# HP (Haptoglobin), Felis catus

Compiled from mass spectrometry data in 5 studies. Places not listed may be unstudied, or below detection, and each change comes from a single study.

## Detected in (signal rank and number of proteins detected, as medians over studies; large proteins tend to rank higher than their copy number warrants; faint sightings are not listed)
blood serum  rank 12 of 1600 (1 study)
connective tissue  rank 71 of 1800 (1 study)
urine  rank 27 of 200 (1 study)
adipose tissue  rank 150 of 350 (1 study)
heart  rank 340 of 530 (1 study)
oocytes  rank 890 of 3200 (1 study)
skeletal muscle  rank 760 of 2100 (1 study)